== Succinate dehydrogenase assembly factor 2, mitochondrial (SDHAF2) in Bos taurus ==

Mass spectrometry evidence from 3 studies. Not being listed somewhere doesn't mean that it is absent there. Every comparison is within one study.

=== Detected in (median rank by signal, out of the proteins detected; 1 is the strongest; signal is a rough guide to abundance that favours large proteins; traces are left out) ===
- granulosa cells	#2500 of 4100 (1 study)
- kidney	#3400 of 5200 (1 study)

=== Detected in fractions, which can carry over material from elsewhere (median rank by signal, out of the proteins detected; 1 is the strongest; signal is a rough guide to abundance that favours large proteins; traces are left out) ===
- heart, mitochondria	#670 of 3500 (1 study)